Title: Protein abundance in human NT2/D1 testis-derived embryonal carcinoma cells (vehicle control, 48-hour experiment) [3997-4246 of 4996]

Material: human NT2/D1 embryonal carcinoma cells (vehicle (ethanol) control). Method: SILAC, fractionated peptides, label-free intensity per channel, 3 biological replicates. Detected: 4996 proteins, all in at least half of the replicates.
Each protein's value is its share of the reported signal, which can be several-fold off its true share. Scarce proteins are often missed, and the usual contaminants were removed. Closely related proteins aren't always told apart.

NUF2 (Kinetochore protein Nuf2): 4.1 ppm; ACOT8 (Acyl-coenzyme A thioesterase 8): 4.1 ppm; GNG4 (Guanine nucleotide-binding protein G(I)/G(S)/G(O) subunit gamma-4): 4.1 ppm; GRN (Progranulin): 4.1 ppm; SORT1 (Sortilin): 4.1 ppm; KIF1A (Kinesin-like protein KIF1A): 4.1 ppm; SLC7A1 (High affinity cationic amino acid transporter 1): 4.1 ppm, seen in 2 of 3; ARHGEF1 (Rho guanine nucleotide exchange factor 1): 4.1 ppm; EHBP1 (EH domain-binding protein 1): 4.1 ppm; PLEKHB2 (Pleckstrin homology domain-containing family B member 2): 4.1 ppm, seen in 2 of 3; MESP1 (Mesoderm posterior protein 1): 4.1 ppm; PTDSS2 (Phosphatidylserine synthase 2): 4 ppm; WDR46 (WD repeat-containing protein 46): 4 ppm; LIN9 (Protein lin-9 homolog): 4 ppm.
MPRIP (Myosin phosphatase Rho-interacting protein): 4 ppm; SLC25A10 (Mitochondrial dicarboxylate carrier): 4 ppm, seen in 2 of 3; STX7 (Syntaxin-7): 4 ppm; MUC16 (Mucin-16): 4 ppm; KDM2B (Lysine-specific demethylase 2B): 4 ppm, seen in 2 of 3; ARNT (Aryl hydrocarbon receptor nuclear translocator): 4 ppm; RRAGA/RRAGB (Ras-related GTP-binding protein A): 4 ppm; IER3IP1 (Immediate early response 3-interacting protein 1): 4 ppm; NR2C2AP (Nuclear receptor 2C2-associated protein): 4 ppm; SENP3 (Sentrin-specific protease 3): 4 ppm; TRIOBP (TRIO and F-actin-binding protein): 4 ppm; TOR1B (Torsin-1B): 4 ppm, seen in 2 of 3; CRCP (DNA-directed RNA polymerase III subunit RPC9): 4 ppm; VCPIP1 (Deubiquitinating protein VCPIP1): 4 ppm.
TAF9B (Transcription initiation factor TFIID subunit 9B): 4 ppm; FHOD1 (FH1/FH2 domain-containing protein 1): 4 ppm; RANGRF (Ran guanine nucleotide release factor): 4 ppm; WFS1 (Wolframin): 4 ppm; ITPK1 (Inositol-tetrakisphosphate 1-kinase): 4 ppm, seen in 2 of 3; TARBP1 (tRNA (guanosine(18)-2'-O)-methyltransferase TARBP1): 4 ppm; PIGK (GPI-anchor transamidase): 3.9 ppm; MACROH2A1 (Core histone macro-H2A.1): 3.9 ppm; ATE1 (Arginyl-tRNA--protein transferase 1): 3.9 ppm; CYFIP2 (Cytoplasmic FMR1-interacting protein 2): 3.9 ppm; STARD9 (StAR-related lipid transfer protein 9): 3.9 ppm; TFAP4 (Transcription factor AP-4): 3.9 ppm; PRKAA2 (5'-AMP-activated protein kinase catalytic subunit alpha-2): 3.9 ppm; TAF1C (TATA box-binding protein-associated factor RNA polymerase I subunit C): 3.9 ppm.
COMMD3 (COMM domain-containing protein 3): 3.9 ppm, seen in 2 of 3; KIAA1217 (Sickle tail protein homolog): 3.9 ppm; Q5XG85 (Putative UPF0633 protein LOC554249): 3.9 ppm, seen in 2 of 3; ZNF702P/TMPRSS7/CCDC63/… (Putative zinc finger protein 702): 3.9 ppm; COMMD6 (COMM domain-containing protein 6): 3.9 ppm; NUB1 (NEDD8 ultimate buster 1): 3.9 ppm; TYW5 (tRNA wybutosine-synthesizing protein 5): 3.9 ppm; TFAP2C (Transcription factor AP-2 gamma): 3.9 ppm; VPS37B (Vacuolar protein sorting-associated protein 37B): 3.9 ppm; SS18L2 (SS18-like protein 2): 3.9 ppm; IGFBP4 (Insulin-like growth factor-binding protein 4): 3.9 ppm; CERS4 (Ceramide synthase 4): 3.9 ppm; TBP (TATA-box-binding protein): 3.8 ppm; PLGRKT (Plasminogen receptor (KT)): 3.8 ppm.
NRF1 (Nuclear respiratory factor 1): 3.8 ppm; LINC00477 (Putative transmembrane protein encoded by LINC00477): 3.8 ppm; TBC1D23 (TBC1 domain family member 23): 3.8 ppm; CDK5RAP3 (CDK5 regulatory subunit-associated protein 3): 3.8 ppm; NBR1 (Next to BRCA1 gene 1 protein): 3.8 ppm; SLC30A1 (Proton-coupled zinc antiporter SLC30A1): 3.8 ppm, seen in 2 of 3; NSMCE4A (Non-structural maintenance of chromosomes element 4 homolog A): 3.8 ppm; ASCC3 (Activating signal cointegrator 1 complex subunit 3): 3.8 ppm; ZSCAN10 (Zinc finger and SCAN domain-containing protein 10): 3.8 ppm; SLC38A1 (Sodium-coupled neutral amino acid symporter 1): 3.8 ppm; MVB12A (Multivesicular body subunit 12A): 3.8 ppm; NOM1 (Nucleolar MIF4G domain-containing protein 1): 3.8 ppm; GMEB1 (Glucocorticoid modulatory element-binding protein 1): 3.8 ppm; ROBO1 (Roundabout homolog 1): 3.8 ppm, seen in 2 of 3.
TADA3 (Transcriptional adapter 3): 3.8 ppm, seen in 2 of 3; METTL5 (rRNA N(6)-adenosine-methyltransferase METTL5): 3.8 ppm; TIMM29 (Mitochondrial import inner membrane translocase subunit Tim29): 3.8 ppm; COL5A1 (Collagen alpha-1(V) chain): 3.7 ppm, seen in 2 of 3; MRGBP (MRG/MORF4L-binding protein): 3.7 ppm; RAP1BL (Ras-related protein Rap-1b-like protein): 3.7 ppm; BRD2 (Bromodomain-containing protein 2): 3.7 ppm; DNAJB4 (DnaJ homolog subfamily B member 4): 3.7 ppm; MAP3K7 (Mitogen-activated protein kinase kinase kinase 7): 3.7 ppm; ZMYM6 (Zinc finger MYM-type protein 6): 3.7 ppm; PIAS4 (E3 SUMO-protein ligase PIAS4): 3.7 ppm; ZZZ3 (ZZ-type zinc finger-containing protein 3): 3.7 ppm; GGA3 (ADP-ribosylation factor-binding protein GGA3): 3.7 ppm; PPP3CA (Protein phosphatase 3 catalytic subunit alpha): 3.7 ppm.
SNX30 (Sorting nexin-30): 3.7 ppm; SLC38A7 (Sodium-coupled neutral amino acid transporter 7): 3.7 ppm; GIT2 (ARF GTPase-activating protein GIT2): 3.7 ppm; PCNX2 (Pecanex-like protein 2): 3.7 ppm; CXCL12 (Stromal cell-derived factor 1): 3.7 ppm; SKP2 (S-phase kinase-associated protein 2): 3.7 ppm; ATP1A2/ATP1A4 (Sodium/potassium-transporting ATPase subunit alpha-2): 3.7 ppm; TCF3 (Transcription factor E2-alpha): 3.7 ppm; MAP4K3 (Mitogen-activated protein kinase kinase kinase kinase 3): 3.7 ppm; NCAPH2 (Condensin-2 complex subunit H2): 3.7 ppm; PHF10 (PHD finger protein 10): 3.7 ppm; TBC1D24 (TBC1 domain family member 24): 3.7 ppm; NME3 (Nucleoside diphosphate kinase 3): 3.7 ppm; TXNL4A (Thioredoxin-like protein 4A): 3.7 ppm.
QSER1 (Glutamine and serine-rich protein 1): 3.6 ppm; GGPS1 (Geranylgeranyl pyrophosphate synthase): 3.6 ppm; FHIP2A (FHF complex subunit HOOK interacting protein 2A): 3.6 ppm, seen in 2 of 3; ZNF423 (Zinc finger protein 423): 3.6 ppm; HAPSTR1 (HUWE1-associated protein modifying stress responses 1): 3.6 ppm; GALNT1 (Polypeptide N-acetylgalactosaminyltransferase 1): 3.6 ppm; VMP1 (Vacuole membrane protein 1): 3.6 ppm; TRIM27 (Zinc finger protein RFP): 3.6 ppm; ARMCX1 (Armadillo repeat-containing X-linked protein 1): 3.6 ppm; PRKD1 (Serine/threonine-protein kinase D1): 3.6 ppm; KCTD3 (BTB/POZ domain-containing protein KCTD3): 3.6 ppm; F10 (Coagulation factor X): 3.6 ppm; GPATCH8 (G patch domain-containing protein 8): 3.6 ppm; OARD1 (ADP-ribose glycohydrolase OARD1): 3.6 ppm.
TRAPPC12 (Trafficking protein particle complex subunit 12): 3.6 ppm; TMEM95 (Sperm-egg fusion protein TMEM95): 3.6 ppm; NBAS (NBAS subunit of NRZ tethering complex): 3.6 ppm; NOMO1 (BOS complex subunit NOMO1): 3.6 ppm, seen in 2 of 3; ABRAXAS2 (BRISC complex subunit Abraxas 2): 3.6 ppm, seen in 2 of 3; DCAKD (Dephospho-CoA kinase domain-containing protein): 3.6 ppm; RBM12B (RNA-binding protein 12B): 3.5 ppm; HDAC8 (Histone deacetylase 8): 3.5 ppm; GTPBP10 (GTP-binding protein 10): 3.5 ppm; DDX12P/DDX11/DDX11L8 (Putative ATP-dependent DNA helicase DDX12): 3.5 ppm, seen in 2 of 3; SPDL1 (Protein Spindly): 3.5 ppm, seen in 2 of 3; GOSR2 (Golgi SNAP receptor complex member 2): 3.5 ppm; SLMAP (Sarcolemmal membrane-associated protein): 3.5 ppm; RPL26L1 (Ribosomal protein uL24-like): 3.5 ppm.
GLTP (Glycolipid transfer protein): 3.5 ppm, seen in 2 of 3; HEATR5B (HEAT repeat-containing protein 5B): 3.5 ppm; TMEM87A (Transmembrane protein 87A): 3.5 ppm; TMEM59 (Transmembrane protein 59): 3.5 ppm; GTF2H1 (General transcription factor IIH subunit 1): 3.5 ppm; ZNF428 (Zinc finger protein 428): 3.5 ppm; MGA (MAX gene-associated protein): 3.5 ppm, seen in 2 of 3; KLF16 (Krueppel-like factor 16): 3.5 ppm, seen in 2 of 3; ECE1 (Endothelin-converting enzyme 1): 3.5 ppm; DENND10/DENND10P1 (DENN domain-containing protein 10): 3.5 ppm; ZC3H7B (Zinc finger CCCH domain-containing protein 7B): 3.5 ppm; PIP4K2B (Phosphatidylinositol 5-phosphate 4-kinase type-2 beta): 3.5 ppm; CENPK (Centromere protein K): 3.5 ppm; TM9SF1 (Transmembrane 9 superfamily member 1): 3.5 ppm.
USP25 (Ubiquitin carboxyl-terminal hydrolase 25): 3.5 ppm; ARL2BP (ADP-ribosylation factor-like protein 2-binding protein): 3.5 ppm, seen in 2 of 3; MTX3 (Metaxin-3): 3.5 ppm; FAM162B/GAREM1/UNC80 (Protein FAM162B): 3.5 ppm; NCAM1 (Neural cell adhesion molecule 1): 3.4 ppm; FOXJ3 (Forkhead box protein J3): 3.4 ppm; CCNH (Cyclin-H): 3.4 ppm; MELTF (Melanotransferrin): 3.4 ppm, seen in 2 of 3; MYO1C (Unconventional myosin-Ic): 3.4 ppm; RARRES2 (Retinoic acid receptor responder protein 2): 3.4 ppm; MED8 (Mediator of RNA polymerase II transcription subunit 8): 3.4 ppm; YAE1 (Protein YAE1 homolog): 3.4 ppm; ADO (2-aminoethanethiol dioxygenase): 3.4 ppm; GLI2 (Zinc finger protein GLI2): 3.4 ppm, seen in 2 of 3.
MED29 (Mediator of RNA polymerase II transcription subunit 29): 3.4 ppm; PTAR1 (Protein prenyltransferase alpha subunit repeat-containing protein 1): 3.4 ppm; SLC30A7 (Zinc transporter 7): 3.4 ppm, seen in 2 of 3; SMARCAL1 (SWI/SNF-related matrix-associated actin-dependent regulator of chromatin subfamily A-like protein 1): 3.4 ppm; SH3BGRL2 (SH3 domain-binding glutamic acid-rich-like protein 2): 3.3 ppm; HELZ (Probable helicase with zinc finger domain): 3.3 ppm; TRIML2 (Probable E3 ubiquitin-protein ligase TRIML2): 3.3 ppm; YEATS2 (YEATS domain-containing protein 2): 3.3 ppm; ACTR3B (Actin-related protein 3B): 3.3 ppm; NOA1 (Nitric oxide-associated protein 1): 3.3 ppm; TRIM56 (E3 ubiquitin-protein ligase TRIM56): 3.3 ppm; PNMA8A (Paraneoplastic antigen-like protein 8A): 3.3 ppm; KANK2 (KN motif and ankyrin repeat domain-containing protein 2): 3.3 ppm; SYT7 (Synaptotagmin-7): 3.3 ppm.
TSEN34 (tRNA-splicing endonuclease subunit Sen34): 3.3 ppm; RPP38 (Ribonuclease P protein subunit p38): 3.3 ppm; NSL1 (Kinetochore-associated protein NSL1 homolog): 3.3 ppm; TNRC6B (Trinucleotide repeat-containing gene 6B protein): 3.3 ppm; COG2 (Conserved oligomeric Golgi complex subunit 2): 3.3 ppm; DLX5/DLX2 (Homeobox protein DLX-5): 3.3 ppm, seen in 2 of 3; SRGAP1 (SLIT-ROBO Rho GTPase-activating protein 1): 3.3 ppm; WDR13 (WD repeat-containing protein 13): 3.3 ppm; URI1 (Unconventional prefoldin RPB5 interactor 1): 3.3 ppm; PCNT (Pericentrin): 3.3 ppm; UBE4A (Ubiquitin conjugation factor E4 A): 3.3 ppm; TOPAZ1 (Protein TOPAZ1): 3.3 ppm; REPIN1 (DNA-binding protein REPIN1): 3.3 ppm; FOXP1 (Forkhead box protein P1): 3.3 ppm.
TRIM32 (E3 ubiquitin-protein ligase TRIM32): 3.3 ppm; ARHGAP8 (Rho GTPase-activating protein 8): 3.3 ppm; GSTCD (Glutathione S-transferase C-terminal domain-containing protein): 3.3 ppm; NCOR1 (Nuclear receptor corepressor 1): 3.3 ppm; TRMT5 (tRNA (guanine(37)-N(1))-methyltransferase): 3.3 ppm; TMED3 (Transmembrane emp24 domain-containing protein 3): 3.3 ppm; EPB41L3 (Band 4.1-like protein 3): 3.3 ppm; ADRA1A/KCNE1 (Alpha-1A adrenergic receptor): 3.3 ppm; VPS37A (Vacuolar protein sorting-associated protein 37A): 3.3 ppm; SNX8 (Sorting nexin-8): 3.2 ppm; MYSM1 (Deubiquitinase MYSM1): 3.2 ppm; MAGED4 (Melanoma-associated antigen D4): 3.2 ppm; SIRT6 (NAD-dependent protein deacylase sirtuin-6): 3.2 ppm; ZNF618 (Zinc finger protein 618): 3.2 ppm.
COX15 (Heme A synthase COX15): 3.2 ppm, seen in 2 of 3; CENPM/SBF2 (Centromere protein M): 3.2 ppm, seen in 2 of 3; DNAJB12 (DnaJ homolog subfamily B member 12): 3.2 ppm, seen in 2 of 3; HYCC1 (Hyccin): 3.2 ppm; RNASET2 (Ribonuclease T2): 3.2 ppm; PMAIP1 (Phorbol-12-myristate-13-acetate-induced protein 1): 3.2 ppm; REXO4 (RNA exonuclease 4): 3.2 ppm; MTMR2 (Phosphatidylinositol-3,5-bisphosphate 3-phosphatase MTMR2): 3.2 ppm, seen in 2 of 3; EXTL2 (Exostosin-like 2): 3.2 ppm; CGNL1 (Cingulin-like protein 1): 3.2 ppm; CCDC25 (Coiled-coil domain-containing protein 25): 3.2 ppm; PIGT (GPI-anchor transamidase component PIGT): 3.2 ppm; PTPRS (Receptor-type tyrosine-protein phosphatase S): 3.2 ppm; MTFP1 (Mitochondrial fission process protein 1): 3.2 ppm.
ZFC3H1 (Zinc finger C3H1 domain-containing protein): 3.2 ppm; VPS41 (Vacuolar protein sorting-associated protein 41 homolog): 3.1 ppm; ZFAND5 (AN1-type zinc finger protein 5): 3.1 ppm, seen in 2 of 3; CTNNAL1 (Alpha-catulin): 3.1 ppm; PHKB (Phosphorylase b kinase regulatory subunit beta): 3.1 ppm, seen in 2 of 3; PPOX (Protoporphyrinogen oxidase): 3.1 ppm, seen in 2 of 3; RIOK1 (Serine/threonine-protein kinase RIO1): 3.1 ppm, seen in 2 of 3; ZMAT2 (Zinc finger matrin-type protein 2): 3.1 ppm, seen in 2 of 3; CLP1 (Polyribonucleotide 5'-hydroxyl-kinase Clp1): 3.1 ppm; FIGNL1 (Fidgetin-like protein 1): 3.1 ppm, seen in 2 of 3; ANO6 (Anoctamin-6): 3.1 ppm; PEX11B (Peroxisomal membrane protein 11B): 3.1 ppm; ZNF24 (Zinc finger protein 24): 3.1 ppm; TTC38 (Tetratricopeptide repeat protein 38): 3.1 ppm.
LGALS3BP (Galectin-3-binding protein): 3.1 ppm; B3GAT3 (Galactosylgalactosylxylosylprotein 3-beta-glucuronosyltransferase 3): 3.1 ppm, seen in 2 of 3; BAZ2A (Bromodomain adjacent to zinc finger domain protein 2A): 3.1 ppm; MICAL3/PCLO/SYT14/… ([F-actin]-monooxygenase MICAL3): 3.1 ppm; ATRN (Attractin): 3.1 ppm; ANKZF1 (tRNA endonuclease ANKZF1): 3.1 ppm; SYT2 (Synaptotagmin-2): 3.1 ppm; MOB3B (MOB kinase activator 3B): 3.1 ppm; HERC2 (E3 ubiquitin-protein ligase HERC2): 3.1 ppm; CCNA2 (Cyclin-A2): 3.1 ppm; MED17 (Mediator of RNA polymerase II transcription subunit 17): 3.1 ppm; UAP1L1 (UDP-N-acetylhexosamine pyrophosphorylase-like protein 1): 3.1 ppm; PTPRG (Receptor-type tyrosine-protein phosphatase gamma): 3 ppm; CDKAL1 (Threonylcarbamoyladenosine tRNA methylthiotransferase): 3 ppm.
WDR55 (WD repeat-containing protein 55): 3 ppm; LRP6 (Low-density lipoprotein receptor-related protein 6): 3 ppm; MED1 (Mediator of RNA polymerase II transcription subunit 1): 3 ppm; BAG1 (BAG family molecular chaperone regulator 1): 3 ppm; BTLA (B- and T-lymphocyte attenuator): 3 ppm, seen in 2 of 3; VGLL4 (Transcription cofactor vestigial-like protein 4): 3 ppm; TMEM41A (Transmembrane protein 41A): 3 ppm; TEAD4 (Transcriptional enhancer factor TEF-3): 3 ppm; TMEM30A (Cell cycle control protein 50A): 3 ppm, seen in 2 of 3; THAP11 (THAP domain-containing protein 11): 3 ppm; PPP2R2D (Serine/threonine-protein phosphatase 2A 55 kDa regulatory subunit B delta isoform): 3 ppm, seen in 2 of 3; AMFR (E3 ubiquitin-protein ligase AMFR): 3 ppm.